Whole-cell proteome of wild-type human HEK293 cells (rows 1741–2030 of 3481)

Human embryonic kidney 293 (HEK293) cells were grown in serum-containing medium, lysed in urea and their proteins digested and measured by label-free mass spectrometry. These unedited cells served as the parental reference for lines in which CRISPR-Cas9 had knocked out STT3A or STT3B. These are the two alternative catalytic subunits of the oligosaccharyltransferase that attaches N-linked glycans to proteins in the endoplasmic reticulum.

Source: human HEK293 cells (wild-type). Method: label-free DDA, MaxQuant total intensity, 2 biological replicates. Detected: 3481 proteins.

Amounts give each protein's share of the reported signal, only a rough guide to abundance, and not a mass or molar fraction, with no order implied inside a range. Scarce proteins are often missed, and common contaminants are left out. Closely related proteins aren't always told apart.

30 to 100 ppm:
• Aladin (AAAS)
• Mth938 domain-containing protein (AAMDC)
• Mitochondrial inner membrane m-AAA protease component AFG3L2 (AFG3L2)
• A-kinase anchor protein 13 (AKAP13)
• MICOS complex subunit MIC26 (APOO)
• Rho GTPase-activating protein 1 (ARHGAP1)
• Cysteine protease ATG4B (ATG4B)
• V-type proton ATPase 116 kDa subunit a 1 (ATP6V0A1)
• V-type proton ATPase subunit H (ATP6V1H)
• BAG family molecular chaperone regulator 3 (BAG3)
• 3'(2'),5'-bisphosphate nucleotidase 1 (BPNT1)
• Bromodomain-containing protein 3 (BRD3)
• Bromodomain-containing protein 4 (BRD4)
• Caspase-3 (CASP3)
• Copper chaperone for superoxide dismutase (CCS)
• CD2-associated protein (CD2AP)
• Procollagen galactosyltransferase 1 (COLGALT1)
• COP9 signalosome complex subunit 8 (COPS8)
• Spliceosome-associated protein CWC15 homolog (CWC15)
• DDB1- and CUL4-associated factor 7 (DCAF7)
• DDRGK domain-containing protein 1 (DDRGK1)
• ATP-dependent RNA helicase DDX50 (DDX50)
• Diablo IAP-binding mitochondrial protein (DIABLO)
• Translation initiation factor eIF2B subunit epsilon (EIF2B5)
• Exosome complex component RRP4 (EXOSC2)
• FAS-associated factor 1 (FAF1)
• Oxaloacetate tautomerase FAHD2A, mitochondrial (FAHD2A)
• Fas apoptotic inhibitory molecule 1 (FAIM)
• Protein FAM98A (FAM98A)
• Alpha-ketoglutarate-dependent dioxygenase FTO (FTO)
• Guanidinoacetate N-methyltransferase (GAMT)
• Glia maturation factor beta (GMFB)
• Guanine nucleotide-binding protein G(i) subunit alpha-2 (GNAI2)
• Guanine nucleotide-binding protein-like 1 (GNL1)
• Golgi integral membrane protein 4 (GOLIM4)
• Glycogen synthase kinase-3 beta (GSK3B)
• Glutathione S-transferase kappa 1 (GSTK1)
• Glutathione S-transferase Mu 2 (GSTM2)
• GTP-binding protein 1 (GTPBP1)
• Heme-binding protein 1 (HEBP1)
• Protein HEXIM1 (HEXIM1)
• Intraflagellar transport protein 27 homolog (IFT27)
• Cation-independent mannose-6-phosphate receptor (IGF2R)
• Scaffold protein ILK (ILK)
• Inositol monophosphatase 1 (IMPA1)
• Lysine-specific histone demethylase 1A (KDM1A)
• Chromosome-associated kinesin KIF4A (KIF4A/KIF4B)
• Ragulator complex protein LAMTOR1 (LAMTOR1)
• Glutathione S-transferase LANCL1 (LANCL1)
• Ribosomal biogenesis protein LAS1L (LAS1L)
• Galectin-3-binding protein (LGALS3BP)
• Protein lin-7 homolog C (LIN7C)
• Lysophosphatidylcholine acyltransferase 1 (LPCAT1)
• Protein LSM12 (LSM12)
• U6 snRNA-associated Sm-like protein LSm7 (LSM7)
• Melanoma-associated antigen D1 (MAGED1)
• Mitogen-activated protein kinase 14 (MAPK14)
• Multiple coagulation factor deficiency protein 2 (MCFD2)
• Microfibrillar-associated protein 1 (MFAP1)
• Malectin (MLEC)
• 3-mercaptopyruvate sulfurtransferase (MPST)
• Large ribosomal subunit protein uL11m (MRPL11)
• Large ribosomal subunit protein uL13m (MRPL13)
• Large ribosomal subunit protein mL38 (MRPL38)
• Small ribosomal subunit protein bS6m (MRPS6)
• Matrix-remodeling-associated protein 7 (MXRA7)
• NAD kinase 2, mitochondrial (NADK2)
• N-acetyl-D-glucosamine kinase (NAGK)
• Neurochondrin (NCDN)
• Protein NDRG3 (NDRG3)
• NADH dehydrogenase [ubiquinone] 1 alpha subcomplex subunit 9, mitochondrial (NDUFA9)
• Negative elongation factor E (NELFE)
• Na(+)/H(+) exchange regulatory cofactor NHE-RF1 (NHERF1)
• Protein Niban 2 (NIBAN2)
• Nucleolar complex protein 4 homolog (NOC4L)
• Nucleolar protein 16 (NOP16)
• NPC intracellular cholesterol transporter 2 (NPC2)
• Sterol-4-alpha-carboxylate 3-dehydrogenase, decarboxylating (NSDHL)
• Nuclear pore complex protein Nup153 (NUP153)
• Nucleoporin p54 (NUP54)
• Dynamin-like GTPase OPA1, mitochondrial (OPA1)
• Prolyl 4-hydroxylase subunit alpha-1 (P4HA1)
• Protein kinase C and casein kinase substrate in neurons protein 3 (PACSIN3)
• Poly(A) polymerase alpha (PAPOLA)
• Pre-mRNA cleavage complex 2 protein Pcf11 (PCF11)
• Pyruvate dehydrogenase protein X component, mitochondrial (PDHX)
• [Pyruvate dehydrogenase (acetyl-transferring)] kinase isozyme 3, mitochondrial (PDK3)
• Pyridoxal kinase (PDXK)
• Xaa-Pro dipeptidase (PEPD)
• Peroxisomal biogenesis factor 19 (PEX19)
• PIH1 domain-containing protein 1 (PIH1D1)
• Plastin-1 (PLS1)
• DNA-directed RNA polymerase II subunit RPB9 (POLR2I)
• Peptidyl-prolyl cis-trans isomerase-like 4 (PPIL4)
• Proteasome assembly chaperone 1 (PSMG1)
• Prostaglandin reductase 1 (PTGR1)
• Periodic tryptophan protein 1 homolog (PWP1)
• RNA-binding protein 26 (RBM26)
• RNA-binding protein 27 (RBM27)
• Receptor expression-enhancing protein 5 (REEP5)
• Replication factor C subunit 5 (RFC5)
• Rho-related GTP-binding protein RhoG (RHOG)
• E3 ubiquitin-protein ligase BRE1A (RNF20)
• U3 small nucleolar RNA-interacting protein 2 (RRP9)
• Ribosome biogenesis regulatory protein homolog (RRS1)
• Remodeling and spacing factor 1 (RSF1)
• Rotatin (RTTN)
• Protein SAAL1 (SAAL1)
• Secretory carrier-associated membrane protein 1 (SCAMP1)
• Secretory carrier-associated membrane protein 3 (SCAMP3)
• Selenoprotein H (SELENOH)
• Paired amphipathic helix protein Sin3a (SIN3A)
• Superkiller complex protein 2 (SKIC2)
• Superkiller complex protein 3 (SKIC3)
• Mitochondrial adenyl nucleotide antiporter SLC25A24 (SLC25A24)
• Sodium-coupled neutral amino acid symporter 2 (SLC38A2)
• SWI/SNF-related matrix-associated actin-dependent regulator of chromatin subfamily A member 4 (SMARCA4/SMARCA2)
• SWI/SNF-related matrix-associated actin-dependent regulator of chromatin subfamily D member 2 (SMARCD2)
• Structural maintenance of chromosomes flexible hinge domain-containing protein 1 (SMCHD1)
• Sequestosome-1 (SQSTM1)
• Signal recognition particle 19 kDa protein (SRP19)
• Signal transducer and activator of transcription 3 (STAT3)
• Dolichyl-diphosphooligosaccharide--protein glycosyltransferase subunit STT3B (STT3B)
• Inactive C-alpha-formylglycine-generating enzyme 2 (SUMF2)
• Transcription elongation factor SPT6 (SUPT6H)
• Transferrin receptor protein 1 (TFRC)
• Mitochondrial import inner membrane translocase subunit Tim9 (TIMM9)
• tRNA (guanine(27)-N(2))-dimethyltransferase (TRMT1L)
• Tubulin gamma-2 chain (TUBG2/TUBG1)
• Ubiquitin-like modifier-activating enzyme 6 (UBA6)
• Ubiquitin-conjugating enzyme E2 A (UBE2A)
• Ubiquitin-like protein 5 (UBL5)
• Ubiquitin-like domain-containing CTD phosphatase 1 (UBLCP1)
• Ubiquitin carboxyl-terminal hydrolase 15 (USP15)
• U3 small nucleolar RNA-associated protein 14 homolog A (UTP14A)
• Vacuolar protein sorting-associated protein 4A (VPS4A)
• Pre-mRNA-splicing factor SYF1 (XAB2)
• Zinc finger protein 428 (ZNF428)
• Zyxin (ZYX)

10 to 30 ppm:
• Alanine--tRNA ligase, mitochondrial (AARS2)
• Short/branched chain specific acyl-CoA dehydrogenase, mitochondrial (ACADSB)
• Peroxisomal acyl-coenzyme A oxidase 1 (ACOX1)
• Adenosine kinase (ADK)
• GTP:AMP phosphotransferase AK3, mitochondrial (AK3)
• A-kinase anchor protein 8 (AKAP8)
• A-kinase anchor protein 8-like (AKAP8L)
• E3 ubiquitin-protein ligase ARIH1 (ARIH1)
• Actin-related protein 2/3 complex subunit 5-like protein (ARPC5L)
• Isoaspartyl peptidase/L-asparaginase (ASRGL1)
• Argininosuccinate synthase (ASS1)
• V-type proton ATPase subunit D (ATP6V1D)
• Ataxin-7-like protein 3B (ATXN7L3B)
• Protein bicaudal D homolog 2 (BICD2)
• Protein BUD31 homolog (BUD31)
• Calcium/calmodulin-dependent protein kinase type II subunit delta (CAMK2D/CAMK2A/CAMK2G/…)
• Coiled-coil domain-containing protein 25 (CCDC25)
• CD276 antigen (CD276)
• Cadherin-2 (CDH2)
• Cyclin-dependent kinase 5 (CDK5)
• Serine/threonine-protein kinase Chk2 (CHEK2)
• Cytosolic iron-sulfur assembly component 3 (CIAO3)
• Creatine kinase U-type, mitochondrial (CKMT1A)
• Copine-1 (CPNE1)
• Casein kinase I isoform alpha (CSNK1A1)
• CWF19-like protein 1 (CWF19L1)
• Dynactin subunit 4 (DCTN4)
• Probable ATP-dependent RNA helicase DDX20 (DDX20)
• ATP-dependent RNA helicase DDX54 (DDX54)
• 2,4-dienoyl-CoA reductase [(3E)-enoyl-CoA-producing], mitochondrial (DECR1)
• DnaJ homolog subfamily C member 5 (DNAJC5)
• Deoxyhypusine hydroxylase (DOHH)
• Zinc finger protein ubi-d4 (DPF2)
• Dolichol-phosphate mannosyltransferase subunit 1 (DPM1)
• Dynein light chain Tctex-type 3 (DYNLT3)
• Enhancer of mRNA-decapping protein 3 (EDC3)
• Translation initiation factor eIF2B subunit gamma (EIF2B3)
• Gamma-enolase (ENO2)
• Exosome complex component 10 (EXOSC10)
• FAS-associated death domain protein (FADD)
• Oxaloacetate tautomerase FAHD1, mitochondrial (FAHD1)
• Flotillin-1 (FLOT1)
• RNA-binding protein FXR2 (FXR2)
• Glutamate--cysteine ligase catalytic subunit (GCLC)
• Golgi to ER traffic protein 4 homolog (GET4)
• Gamma-glutamyl hydrolase (GGH)
• Glucose-induced degradation protein 8 homolog (GID8)
• GRB10-interacting GYF protein 2 (GIGYF2)
• Golgi phosphoprotein 3 (GOLPH3)
• EKC/KEOPS complex subunit GON7 (GON7)
• Golgi reassembly-stacking protein 2 (GORASP2)
• G-patch domain and KOW motifs-containing protein (GPKOW)
• Phospholipid hydroperoxide glutathione peroxidase GPX4 (GPX4)
• General transcription factor 3C polypeptide 5 (GTF3C5)
• Histone H2A type 2-B (H2AC21)
• Interferon-induced protein with tetratricopeptide repeats 5 (IFIT5)
• Importin-11 (IPO11)
• Importin subunit alpha-7 (KPNA6/KPNA5)
• Galectin-1 (LGALS1)
• Alpha-2-macroglobulin receptor-associated protein (LRPAP1)
• Mesencephalic astrocyte-derived neurotrophic factor (MANF)
• Amine oxidase [flavin-containing] A (MAOA)
• Mitogen-activated protein kinase 3 (MAPK3)
• Mitochondrial antiviral-signaling protein (MAVS)
• Methionine aminopeptidase 2 (METAP2)
• U3 small nucleolar ribonucleoprotein protein MPP10 (MPHOSPH10)
• Large ribosomal subunit protein bL17m (MRPL17)
• Large ribosomal subunit protein bL19m (MRPL19)
• Large ribosomal subunit protein mL41 (MRPL41)
• Large ribosomal subunit protein mL46 (MRPL46)
• Small ribosomal subunit protein uS17m (MRPS17)
• Small ribosomal subunit protein mS22 (MRPS22)
• Small ribosomal subunit protein mS23 (MRPS23)
• Metaxin-2 (MTX2)
• Protein NDRG1 (NDRG1)
• NADH dehydrogenase [ubiquinone] iron-sulfur protein 8, mitochondrial (NDUFS8)
• Negative elongation factor C/D (NELFCD)
• Cysteine desulfurase (NFS1)
• NF-kappa-B-activating protein (NKAP)
• 60S ribosomal export protein NMD3 (NMD3)
• RNA-binding protein NOB1 (NOB1)
• Nucleolar protein 11 (NOL11)
• Polynucleotide 5'-hydroxyl-kinase NOL9 (NOL9)
• Neuroplastin (NPTN)
• Oxidized purine nucleoside triphosphate hydrolase (NUDT1)
• Nucleoporin p58/p45 (NUP58)
• Nuclear pore complex protein Nup88 (NUP88)
• Nuclear RNA export factor 1 (NXF1)
• Nucleoredoxin (NXN)
• Protein O-GlcNAcase (OGA)
• Polyadenylate-binding protein-interacting protein 2 (PAIP2)
• Serine/threonine-protein kinase PAK 1 (PAK1)
• Palladin (PALLD)
• Protein O-glucosyltransferase 3 (POGLUT3)
• DNA polymerase epsilon subunit 3 (POLE3)
• DNA-directed RNA polymerase II subunit RPB3 (POLR2C)
• Protein phosphatase inhibitor 2 (PPP1R2/PPP1R2B)
• Serine/threonine-protein phosphatase 4 regulatory subunit 3A (PPP4R3A)
• cAMP-dependent protein kinase type I-alpha regulatory subunit (PRKAR1A)
• U4/U6 small nuclear ribonucleoprotein Prp3 (PRPF3)
• Phosphoserine phosphatase (PSPH)
• Pumilio homolog 1 (PUM1)
• Pseudouridylate synthase 1 homolog (PUS1)
• Dihydropteridine reductase (QDPR)
• Ras-related protein Rab-21 (RAB21)
• Ras-related protein Rab-35 (RAB35)
• Ras-related protein Rab-4A (RAB4A)
• Splicing factor 45 (RBM17)
• Protein RER1 (RER1)
• Rho-related GTP-binding protein RhoC (RHOC)
• Mitochondrial Rho GTPase 2 (RHOT2)
• E3 ubiquitin-protein ligase RNF114 (RNF114)
• Rho-associated protein kinase 2 (ROCK2)
• Ribosome production factor 2 homolog (RPF2)
• Ribose-5-phosphate isomerase (RPIA)
• RNA 3'-terminal phosphate cyclase (RTCA)
• Scaffold attachment factor B2 (SAFB2)
• Secretory carrier-associated membrane protein 2 (SCAMP2)
• N-terminal kinase-like protein (SCYL1)
• SCY1-like protein 2 (SCYL2)
• 45 kDa calcium-binding protein (SDF4)
• Succinate dehydrogenase assembly factor 2, mitochondrial (SDHAF2)
• Actin-histidine N-methyltransferase (SETD3)
• Tricarboxylate transport protein, mitochondrial (SLC25A1)
• Synaptosomal-associated protein 29 (SNAP29)
• Sorting nexin-5 (SNX5)
• Sterol O-acyltransferase 1 (SOAT1)
• SLIT-ROBO Rho GTPase-activating protein 1 (SRGAP1/SRGAP2B/SRGAP2C/…)
• Serine/threonine-protein kinase 38 (STK38)
• Syntaxin-12 (STX12)
• Succinate--CoA ligase [GDP-forming] subunit beta, mitochondrial (SUCLG2)
• SURP and G-patch domain-containing protein 2 (SUGP2)
• Surfeit locus protein 6 (SURF6)
• Tubulin-specific chaperone D (TBCD)
• Ribosome quality control complex subunit TCF25 (TCF25)
• THUMP domain-containing protein 1 (THUMPD1)
• Transmembrane protein 33 (TMEM33)
• Target of Myb1 membrane trafficking protein (TOM1)
• Tropomyosin beta chain (TPM2)
• Transformer-2 protein homolog alpha (TRA2A)
• TRAF-type zinc finger domain-containing protein 1 (TRAFD1)
• Tetraspanin-6 (TSPAN6)
• Tetratricopeptide repeat protein 38 (TTC38)
• Tubulin beta-3 chain (TUBB3)
• Tubulin gamma-1 chain (TUBG1/TUBG2)
• Twinfilin-2 (TWF2)
• Thioredoxin-like protein 4A (TXNL4A)
• Ubiquitin conjugation factor E4 B (UBE4B)
• U3 small nucleolar RNA-associated protein 18 homolog (UTP18)
• Transcriptional coactivator YAP1 (YAP1)
• Zinc finger CCHC domain-containing protein 8 (ZCCHC8)